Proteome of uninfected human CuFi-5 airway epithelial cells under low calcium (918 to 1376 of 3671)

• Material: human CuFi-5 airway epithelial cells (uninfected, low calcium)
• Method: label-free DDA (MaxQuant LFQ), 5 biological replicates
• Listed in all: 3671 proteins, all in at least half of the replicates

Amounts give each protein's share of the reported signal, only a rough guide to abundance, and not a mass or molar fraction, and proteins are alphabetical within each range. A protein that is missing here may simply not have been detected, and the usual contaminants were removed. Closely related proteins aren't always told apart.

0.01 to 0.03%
AAAS (Aladin); ACAA1 (3-ketoacyl-CoA thiolase, peroxisomal); ACAA2 (3-ketoacyl-CoA thiolase, mitochondrial); ACAD9 (Complex I assembly factor ACAD9, mitochondrial); ACADM (Medium-chain specific acyl-CoA dehydrogenase, mitochondrial); ACOT13 (Acyl-coenzyme A thioesterase 13); ACOT7 (Cytosolic acyl coenzyme A thioester hydrolase); ACTR1A (Alpha-centractin); ADH5 (Alcohol dehydrogenase class-3); AGK (Acylglycerol kinase, mitochondrial); AIMP1 (Aminoacyl tRNA synthase complex-interacting multifunctional protein 1); AK4 (Adenylate kinase 4, mitochondrial); ALDH1B1 (Aldehyde dehydrogenase X, mitochondrial); ALDH3A2 (Aldehyde dehydrogenase family 3 member A2); ALDH9A1 (4-trimethylaminobutyraldehyde dehydrogenase); ALG5 (Dolichyl-phosphate beta-glucosyltransferase); ANGPTL4 (Angiopoietin-related protein 4); ANP32A (Acidic leucine-rich nuclear phosphoprotein 32 family member A); ANP32B (Acidic leucine-rich nuclear phosphoprotein 32 family member B); ANXA8 (Annexin A8).
AP2A1 (AP-2 complex subunit alpha-1); ARCN1 (Coatomer subunit delta); ARF5 (ADP-ribosylation factor 5); ATAD3B (ATPase family AAA domain-containing protein 3B); ATP2B4 (Plasma membrane calcium-transporting ATPase 4); ATP6V1A (V-type proton ATPase catalytic subunit A); ATP6V1E1 (V-type proton ATPase subunit E 1); ATXN2L (Ataxin-2-like protein); B4GALT5 (Beta-1,4-galactosyltransferase 5); BAZ1B (Tyrosine-protein kinase BAZ1B); BCAS2 (Pre-mRNA-splicing factor SPF27); BCL2L13 (Bcl-2-like protein 13); BOP1 (Ribosome biogenesis protein BOP1); BUB3 (Mitotic checkpoint protein BUB3); BZW1 (eIF5-mimic protein 2); CAND1 (Cullin-associated NEDD8-dissociated protein 1); CAPN2 (Calpain-2 catalytic subunit); CAPZA2 (F-actin-capping protein subunit alpha-2); CAT (Catalase); CAV2 (Caveolin-2).
CBX5 (Chromobox protein homolog 5); CCAR1 (Cell division cycle and apoptosis regulator protein 1); CCDC124 (Coiled-coil domain-containing protein 124); CD151 (CD151 antigen); CD47 (Leukocyte surface antigen CD47); CD82 (CD82 antigen); CD9 (CD9 antigen); CDC37 (Hsp90 co-chaperone Cdc37); CDC5L (Cell division cycle 5-like protein); CDH2 (Cadherin-2); CDKN2A/CDKN2B (Cyclin-dependent kinase inhibitor 2A); CDS2 (Phosphatidate cytidylyltransferase 2); CDV3 (Protein CDV3 homolog); CEBPB (CCAAT/enhancer-binding protein beta); CERS2 (Ceramide synthase 2); CHCHD2/CHCHD2P9 (Coiled-coil-helix-coiled-coil-helix domain-containing protein 2); CHP1 (Calcineurin B homologous protein 1); CISD1 (CDGSH iron-sulfur domain-containing protein 1); CISD2 (CDGSH iron-sulfur domain-containing protein 2); CLPTM1 (Putative lipid scramblase CLPTM1).
CNDP2 (Cytosolic non-specific dipeptidase); CNN2 (Calponin-2); COA3 (Cytochrome c oxidase assembly factor 3 homolog, mitochondrial); COPB1 (Coatomer subunit beta); COPB2 (Coatomer subunit beta'); COPE (Coatomer subunit epsilon); COPG1 (Coatomer subunit gamma-1); CORO1B (Coronin-1B); COX7A2L (Cytochrome c oxidase subunit 7A2-like, mitochondrial); CPD (Carboxypeptidase D); CPOX (Oxygen-dependent coproporphyrinogen-III oxidase, mitochondrial); CRYBG1 (Beta/gamma crystallin domain-containing protein 1); CSNK1A1 (Casein kinase I isoform alpha); CSNK2A1/CSNK2A3 (Casein kinase II subunit alpha); CSNK2B (Casein kinase II subunit beta); CSTF2T (Cleavage stimulation factor subunit 2 tau variant); CTBP1 (C-terminal-binding protein 1); CTPS1 (CTP synthase 1); CTSA (Lysosomal protective protein); CYB5R1 (NADH-cytochrome b5 reductase 1).
DAP3 (Small ribosomal subunit protein mS29); DCTN2 (Dynactin subunit 2); DDB1 (DNA damage-binding protein 1); DDX1 (ATP-dependent RNA helicase DDX1); DDX27 (Probable ATP-dependent RNA helicase DDX27); DDX39A (ATP-dependent RNA helicase DDX39A); DDX46 (Probable ATP-dependent RNA helicase DDX46); DDX6 (Probable ATP-dependent RNA helicase DDX6); DERL1 (Derlin-1); DHRS7 (Dehydrogenase/reductase SDR family member 7); DIABLO (Diablo IAP-binding mitochondrial protein); DNAJA1 (DnaJ homolog subfamily A member 1); DNAJA2 (DnaJ homolog subfamily A member 2); DNAJC3 (DnaJ homolog subfamily C member 3); DNAJC5 (DnaJ homolog subfamily C member 5); ECI1 (Enoyl-CoA delta isomerase 1, mitochondrial); EEA1 (Early endosome antigen 1); EFHD2 (EF-hand domain-containing protein D2); EHD1 (EH domain-containing protein 1); EIF1/EIF1B (Eukaryotic translation initiation factor 1).
EIF2S2 (Eukaryotic translation initiation factor 2 subunit 2); EIF3A (Eukaryotic translation initiation factor 3 subunit A); EIF3C/EIF3CL (Eukaryotic translation initiation factor 3 subunit C); EIF3D (Eukaryotic translation initiation factor 3 subunit D); EIF3E (Eukaryotic translation initiation factor 3 subunit E); EIF3F (Eukaryotic translation initiation factor 3 subunit F); EIF3G (Eukaryotic translation initiation factor 3 subunit G); EIF3H (Eukaryotic translation initiation factor 3 subunit H); EIF3I (Eukaryotic translation initiation factor 3 subunit I); EIF3L (Eukaryotic translation initiation factor 3 subunit L); EIF4B (Eukaryotic translation initiation factor 4B); EIF4G1 (Eukaryotic translation initiation factor 4 gamma 1); EIF4G2 (Eukaryotic translation initiation factor 4 gamma 2); EIF4H (Eukaryotic translation initiation factor 4H); EIF5B (Eukaryotic translation initiation factor 5B); ELOB (Elongin-B); ELOC (Elongin-C); EMC1 (ER membrane protein complex subunit 1); EP400 (E1A-binding protein p400); EPCAM (Epithelial cell adhesion molecule).
ERAP1 (Endoplasmic reticulum aminopeptidase 1); ERG28 (Ergosterol biosynthetic protein 28 homolog); ERLIN1 (Erlin-1); ETF1 (Eukaryotic peptide chain release factor subunit 1); EXOC7 (Exocyst complex component 7); EZR (Ezrin); FADS1 (Acyl-CoA (8-3)-desaturase); FAHD1 (Oxaloacetate tautomerase FAHD1, mitochondrial); FAM162A (Protein FAM162A); FAM3C (Protein FAM3C); FAM83H (Protein FAM83H); FAM98B (Protein FAM98B); FAR1 (Fatty acyl-CoA reductase 1); FEN1 (Flap endonuclease 1); FHOD1 (FH1/FH2 domain-containing protein 1); FKBP3 (Peptidyl-prolyl cis-trans isomerase FKBP3); FKBP4 (Peptidyl-prolyl cis-trans isomerase FKBP4); FKBP5 (Peptidyl-prolyl cis-trans isomerase FKBP5); FKBP8 (Peptidyl-prolyl cis-trans isomerase FKBP8); FKBP9 (Peptidyl-prolyl cis-trans isomerase FKBP9).
FTSJ3 (pre-rRNA 2'-O-ribose RNA methyltransferase FTSJ3); FXR1 (RNA-binding protein FXR1); GAR1 (H/ACA ribonucleoprotein complex subunit 1); GARS1 (Glycine--tRNA ligase); GGH (Gamma-glutamyl hydrolase); GLB1 (Beta-galactosidase); GLG1 (Golgi apparatus protein 1); GLRX3 (Glutaredoxin-3); GLS (Glutaminase kidney isoform, mitochondrial); GNL3 (Guanine nucleotide-binding protein-like 3); GNS (N-acetylglucosamine-6-sulfatase); GPX8 (Probable glutathione peroxidase 8); GRHPR (Glyoxylate reductase/hydroxypyruvate reductase); GRSF1 (G-rich sequence factor 1); GSN (Gelsolin); GSTM3 (Glutathione S-transferase Mu 3); GTF2I (General transcription factor II-I); HARS1 (Histidine--tRNA ligase, cytoplasmic); HCCS (Holocytochrome c-type synthase); HCFC1 (Host cell factor 1).
HDGF (Hepatoma-derived growth factor); HEATR1 (HEAT repeat-containing protein 1); HEXA (Beta-hexosaminidase subunit alpha); HIBADH (3-hydroxyisobutyrate dehydrogenase, mitochondrial); HIGD2A (HIG1 domain family member 2A, mitochondrial); HLA-B (HLA class I histocompatibility antigen, B alpha chain); HMGB2 (High mobility group protein B2); HNRNPH2 (Heterogeneous nuclear ribonucleoprotein H2); HSDL2 (Hydroxysteroid dehydrogenase-like protein 2); HSPH1 (Heat shock protein 105 kDa); HTRA1 (Serine protease HTRA1); IARS1 (Isoleucine--tRNA ligase, cytoplasmic); IARS2 (Isoleucine--tRNA ligase, mitochondrial); ICAM1 (Intercellular adhesion molecule 1); IDH1 (Isocitrate dehydrogenase [NADP] cytoplasmic); IDH3B (Isocitrate dehydrogenase [NAD] subunit beta, mitochondrial); IGF2R (Cation-independent mannose-6-phosphate receptor); INF2 (Inverted formin-2); ITGA5 (Integrin alpha-5); ITGA6 (Integrin alpha-6).
ITGAV (Integrin alpha-V); ITPR3 (Inositol 1,4,5-trisphosphate-gated calcium channel ITPR3); JPT1 (Jupiter microtubule associated homolog 1); KARS1 (Lysine--tRNA ligase); KDELR1 (ER lumen protein-retaining receptor 1); KGD4 (Alpha-ketoglutarate dehydrogenase component 4); LAMB1 (Laminin subunit beta-1); LAMTOR5 (Ragulator complex protein LAMTOR5); LAP3 (Cytosol aminopeptidase); LARP1 (La-related protein 1); LASP1 (LIM and SH3 domain protein 1); LGALS3BP (Galectin-3-binding protein); LIPA (Lysosomal acid lipase/cholesteryl ester hydrolase); LNPEP (Leucyl-cystinyl aminopeptidase); LONP1 (Lon protease homolog, mitochondrial); LPCAT1 (Lysophosphatidylcholine acyltransferase 1); LRPAP1 (Alpha-2-macroglobulin receptor-associated protein); LSM2 (U6 snRNA-associated Sm-like protein LSm2); LTA4H (Leukotriene A-4 hydrolase); LYAR (Cell growth-regulating nucleolar protein).
M6PR (Cation-dependent mannose-6-phosphate receptor); MAGT1 (Dolichyl-diphosphooligosaccharide--protein glycosyltransferase subunit MAGT1); MAPRE1 (Microtubule-associated protein RP/EB family member 1); MARS1 (Methionine--tRNA ligase, cytoplasmic); MAT2A (S-adenosylmethionine synthase isoform type-2); MCFD2 (Multiple coagulation factor deficiency protein 2); MCM2 (DNA replication licensing factor MCM2); MCM3 (DNA replication licensing factor MCM3); MCM4 (DNA replication licensing factor MCM4); MCM5 (DNA replication licensing factor MCM5); MCM6 (DNA replication licensing factor MCM6); MCM7 (DNA replication licensing factor MCM7); ME2 (NAD-dependent malic enzyme, mitochondrial); MET (Hepatocyte growth factor receptor); MIX23 (Protein MIX23); MLEC (Malectin); MMP14 (Matrix metalloproteinase-14); MOGS (Mannosyl-oligosaccharide glucosidase); MPDU1 (Mannose-P-dolichol utilization defect 1 protein); MRPL1 (Large ribosomal subunit protein uL1m).
MRPL11 (Large ribosomal subunit protein uL11m); MRPL16 (Large ribosomal subunit protein uL16m); MRPL19 (Large ribosomal subunit protein bL19m); MRPL24 (Large ribosomal subunit protein uL24m); MRPL39 (Large ribosomal subunit protein mL39); MRPL4 (Large ribosomal subunit protein uL4m); MRPL9 (Large ribosomal subunit protein bL9m); MRPS22 (Small ribosomal subunit protein mS22); MRPS23 (Small ribosomal subunit protein mS23); MRPS27 (Small ribosomal subunit protein mS27); MRPS34 (Small ribosomal subunit protein mS34); MRPS7 (Small ribosomal subunit protein uS7m); MRRF (Ribosome-recycling factor, mitochondrial); MT-CO1 (Cytochrome c oxidase subunit 1); MTHFD1 (C-1-tetrahydrofolate synthase, cytoplasmic); MTHFD1L (Monofunctional C1-tetrahydrofolate synthase, mitochondrial); MTPN (Myotrophin); MTX1 (Metaxin-1); MX1 (Interferon-induced GTP-binding protein Mx1); MYADM (Myeloid-associated differentiation marker).
MYH10 (Myosin-10); MYO1E (Unconventional myosin-Ie); NAPA (Alpha-soluble NSF attachment protein); NARS1 (Asparagine--tRNA ligase, cytoplasmic); NASP (Nuclear autoantigenic sperm protein); NAT10 (RNA cytidine acetyltransferase); NCBP1 (Nuclear cap-binding protein subunit 1); NCEH1 (Neutral cholesterol ester hydrolase 1); NDUFA10 (NADH dehydrogenase [ubiquinone] 1 alpha subcomplex subunit 10, mitochondrial); NDUFA11 (NADH dehydrogenase [ubiquinone] 1 alpha subcomplex subunit 11); NDUFA12 (NADH dehydrogenase [ubiquinone] 1 alpha subcomplex subunit 12); NDUFA2 (NADH dehydrogenase [ubiquinone] 1 alpha subcomplex subunit 2); NDUFA3 (NADH dehydrogenase [ubiquinone] 1 alpha subcomplex subunit 3); NDUFA6 (NADH dehydrogenase [ubiquinone] 1 alpha subcomplex subunit 6); NDUFA9 (NADH dehydrogenase [ubiquinone] 1 alpha subcomplex subunit 9, mitochondrial); NDUFAB1 (Acyl carrier protein, mitochondrial); NDUFB11 (NADH dehydrogenase [ubiquinone] 1 beta subcomplex subunit 11, mitochondrial); NDUFB3 (NADH dehydrogenase [ubiquinone] 1 beta subcomplex subunit 3); NDUFB4 (NADH dehydrogenase [ubiquinone] 1 beta subcomplex subunit 4); NDUFS5 (NADH dehydrogenase [ubiquinone] iron-sulfur protein 5).
NDUFS7 (NADH dehydrogenase [ubiquinone] iron-sulfur protein 7, mitochondrial); NFIB (Nuclear factor 1); NFS1 (Cysteine desulfurase); NHP2 (H/ACA ribonucleoprotein complex subunit 2); NIP7 (60S ribosome subunit biogenesis protein NIP7 homolog); NIPSNAP2 (Protein NipSnap homolog 2); NNT (NAD(P) transhydrogenase, mitochondrial); NOL11 (Nucleolar protein 11); NOL7 (U3 small nucleolar RNA-associated protein NOL7); NOP10 (H/ACA ribonucleoprotein complex subunit 3); NSFL1C (NSFL1 cofactor p47); NUP133 (Nuclear pore complex protein Nup133); NUP50 (Nuclear pore complex protein Nup50); NUTF2 (Nuclear transport factor 2); OCIAD1 (OCIA domain-containing protein 1); OLA1 (Obg-like ATPase 1); OPA1 (Dynamin-like GTPase OPA1, mitochondrial); ORMDL2/ORMDL1 (ORM1-like protein 2); P3H1 (Prolyl 3-hydroxylase 1); P4HA1 (Prolyl 4-hydroxylase subunit alpha-1).
PAFAH1B2 (Platelet-activating factor acetylhydrolase IB subunit alpha2); PAICS (Bifunctional phosphoribosylaminoimidazole carboxylase/phosphoribosylaminoimidazole succinocarboxamide synthetase); PC (Pyruvate carboxylase, mitochondrial); PCK2 (Phosphoenolpyruvate carboxykinase [GTP], mitochondrial); PDCD11 (Protein RRP5 homolog); PDCD6 (Programmed cell death protein 6); PDLIM5 (PDZ and LIM domain protein 5); PDLIM7 (PDZ and LIM domain protein 7); PDS5A (Sister chromatid cohesion protein PDS5 homolog A); PELP1 (Proline-, glutamic acid- and leucine-rich protein 1); PGAM5 (Serine/threonine-protein phosphatase PGAM5, mitochondrial); PGRMC2 (Membrane-associated progesterone receptor component 2); PITRM1 (Presequence protease, mitochondrial); PLIN3 (Perilipin-3); PLOD3 (Multifunctional procollagen lysine hydroxylase and glycosyltransferase LH3); PLRG1 (Pleiotropic regulator 1); PLS3 (Plastin-3); PMPCA (Mitochondrial-processing peptidase subunit alpha); PMPCB (Mitochondrial-processing peptidase subunit beta); POLDIP3 (Polymerase delta-interacting protein 3).
POR (NADPH--cytochrome P450 reductase); PPA2 (Inorganic pyrophosphatase 2, mitochondrial); PPIC (Peptidyl-prolyl cis-trans isomerase C); PPP2CA/PPP2CB (Serine/threonine-protein phosphatase 2A catalytic subunit alpha isoform); PROCR (Endothelial protein C receptor); PRPF40A (Pre-mRNA-processing factor 40 homolog A); PRPF6 (Pre-mRNA-processing factor 6); PRXL2A (Peroxiredoxin-like 2A); PSAT1 (Phosphoserine aminotransferase); PSIP1 (PC4 and SFRS1-interacting protein); PSMA1 (Proteasome subunit alpha type-1); PSMA2 (Proteasome subunit alpha type-2); PSMB3 (Proteasome subunit beta type-3); PSMB7 (Proteasome subunit beta type-7); PSMC1 (26S proteasome regulatory subunit 4); PSMC2 (26S proteasome regulatory subunit 7); PSMC3 (26S proteasome regulatory subunit 6A); PSMC4 (26S proteasome regulatory subunit 6B); PSMC6 (26S proteasome regulatory subunit 10B); PSMD12 (26S proteasome non-ATPase regulatory subunit 12).
PSMD13 (26S proteasome non-ATPase regulatory subunit 13); PSMD14 (26S proteasome non-ATPase regulatory subunit 14); PSMD3 (26S proteasome non-ATPase regulatory subunit 3); PSMD6 (26S proteasome non-ATPase regulatory subunit 6); PSMD7 (26S proteasome non-ATPase regulatory subunit 7); PSMD8 (26S proteasome non-ATPase regulatory subunit 8); PSME1 (Proteasome activator complex subunit 1); PSME2 (Proteasome activator complex subunit 2); PSMF1 (Proteasome inhibitor PI31 subunit); PSPC1 (Paraspeckle component 1); PTCD3 (Small ribosomal subunit protein mS39); PTGES2 (Prostaglandin E synthase 2); PTRH2 (Peptidyl-tRNA hydrolase 2, mitochondrial); PVR (Poliovirus receptor); PYCR2 (Pyrroline-5-carboxylate reductase 2); QARS1 (Glutamine--tRNA ligase); RAB18 (Ras-related protein Rab-18); RAB21 (Ras-related protein Rab-21); RAB35 (Ras-related protein Rab-35); RAB8A (Ras-related protein Rab-8A).
RAD23B (UV excision repair protein RAD23 homolog B); RAD50 (DNA repair protein RAD50); RAE1 (mRNA export factor RAE1); RAP2B (Ras-related protein Rap-2b); RBBP7 (Histone-binding protein RBBP7); RBM28 (RNA-binding protein 28); RBM4 (RNA-binding protein 4); RMDN1 (Regulator of microtubule dynamics protein 1); RNH1 (Ribonuclease inhibitor); RPA1 (Replication protein A 70 kDa DNA-binding subunit); RPF2 (Ribosome production factor 2 homolog); RPL37A (Large ribosomal subunit protein eL43); RPL7L1 (Ribosomal protein uL30-like); RRAGA/RRAGB (Ras-related GTP-binding protein A); RRP1 (Ribosomal RNA processing protein 1 homolog A); RRP12 (RRP12-like protein); RRP1B (Ribosomal RNA processing protein 1 homolog B); RRS1 (Ribosome biogenesis regulatory protein homolog); RTCB (RNA-splicing ligase RtcB homolog); RTRAF (RNA transcription, translation and transport factor protein).
SAMM50 (Sorting and assembly machinery component 50 homolog); SART1 (U4/U6.U5 tri-snRNP-associated protein 1); SCAMP1 (Secretory carrier-associated membrane protein 1); SCFD1 (Sec1 family domain-containing protein 1); SDC1 (Syndecan-1); SDCBP (Syntenin-1); SEC63 (Translocation protein SEC63 homolog); SERPINE1 (Plasminogen activator inhibitor 1); SF1 (Splicing factor 1); SF3A2 (Splicing factor 3A subunit 2); SF3B4 (Splicing factor 3B subunit 4); SF3B6 (Splicing factor 3B subunit 6); SGPL1 (Sphingosine-1-phosphate lyase 1); SIGMAR1 (Sigma non-opioid intracellular receptor 1); SKP1 (S-phase kinase-associated protein 1); SLC25A13 (Electrogenic aspartate/glutamate antiporter SLC25A13, mitochondrial); SLC29A1 (Equilibrative nucleoside transporter 1); SLC35B2 (Adenosine 3'-phospho 5'-phosphosulfate transporter 1); SLC35F6 (Solute carrier family 35 member F6); SLC38A2 (Sodium-coupled neutral amino acid symporter 2).
SLC39A7 (Zinc transporter SLC39A7); SMARCC1 (SWI/SNF complex subunit SMARCC1); SMC1A (Structural maintenance of chromosomes protein 1A); SMC3 (Structural maintenance of chromosomes protein 3); SMNDC1 (Survival of motor neuron-related-splicing factor 30); SMU1 (WD40 repeat-containing protein SMU1); SNRNP40 (U5 small nuclear ribonucleoprotein 40 kDa protein); SNRPB2 (U2 small nuclear ribonucleoprotein B''); SOD1 (Superoxide dismutase [Cu-Zn]); SON (Protein SON); SPARC (SPARC); SQLE (Squalene monooxygenase); SQSTM1 (Sequestosome-1); SRC (Proto-oncogene tyrosine-protein kinase Src); SRPRA (Signal recognition particle receptor subunit alpha); SRRT (Serrate RNA effector molecule homolog); SRSF10 (Serine/arginine-rich splicing factor 10); SSRP1 (FACT complex subunit SSRP1); ST13/ST13P5/ST13P4 (Hsc70-interacting protein); STAT1 (Signal transducer and activator of transcription 1-alpha/beta).
STAU1 (Double-stranded RNA-binding protein Staufen homolog 1); STRAP (Serine-threonine kinase receptor-associated protein); STT3B (Dolichyl-diphosphooligosaccharide--protein glycosyltransferase subunit STT3B); STX8 (Syntaxin-8); SUMF2 (Inactive C-alpha-formylglycine-generating enzyme 2); SUPT16H (FACT complex subunit SPT16); SUSD2 (Sushi domain-containing protein 2); SYMPK (Symplekin); SYNE2 (Nesprin-2); TACO1 (Translational activator of cytochrome c oxidase 1); TARS1 (Threonine--tRNA ligase 1, cytoplasmic); TBCA (Tubulin-specific chaperone A); TBL2 (Transducin beta-like protein 2); TBL3 (Transducin beta-like protein 3); TBRG4 (FAST kinase domain-containing protein 4); THBD (Thrombomodulin); THY1 (Thy-1 membrane glycoprotein); TIAL1 (Nucleolysin TIAR); TIMM44 (Mitochondrial import inner membrane translocase subunit TIM44); TIMM50 (Mitochondrial import inner membrane translocase subunit TIM50).
TM9SF3 (Transmembrane 9 superfamily member 3); TM9SF4 (Transmembrane 9 superfamily member 4); TMEM109 (Voltage-gated monoatomic cation channel TMEM109); TMEM256 (Transmembrane protein 256); TMEM97 (Sigma intracellular receptor 2); TMX3 (Protein disulfide-isomerase TMX3); TNPO1 (Transportin-1); TOP2A (DNA topoisomerase 2-alpha); TOP2B (DNA topoisomerase 2-beta); TPP1 (Tripeptidyl-peptidase 1); TRA2A (Transformer-2 protein homolog alpha); TRMT10C (tRNA methyltransferase 10 homolog C); TSN (Translin); TUBB3 (Tubulin beta-3 chain); TWF1 (Twinfilin-1); TWF2 (Twinfilin-2); TXNDC12 (Thioredoxin domain-containing protein 12); TXNRD1 (Thioredoxin reductase 1, cytoplasmic); U2SURP (U2 snRNP-associated SURP motif-containing protein); UBE2I (SUMO-conjugating enzyme UBC9).
UBTF (Nucleolar transcription factor 1); UGP2 (UTP--glucose-1-phosphate uridylyltransferase); UQCRQ (Cytochrome b-c1 complex subunit 8); USP14 (Ubiquitin carboxyl-terminal hydrolase 14); VARS1 (Valine--tRNA ligase); VASP (Vasodilator-stimulated phosphoprotein); VCL (Vinculin); WDR12 (Ribosome biogenesis protein WDR12); WDR18 (WD repeat-containing protein 18); WDR36 (WD repeat-containing protein 36); XPO1 (Exportin-1); XRN2 (5'-3' exoribonuclease 2); YME1L1 (ATP-dependent zinc metalloprotease YME1L1); ZC3H14 (Zinc finger CCCH domain-containing protein 14); ZFR (Zinc finger RNA-binding protein); ZMPSTE24 (CAAX prenyl protease 1 homolog); ZNF185 (Zinc finger protein 185); ZNF207 (BUB3-interacting and GLEBS motif-containing protein ZNF207); ZYX (Zyxin).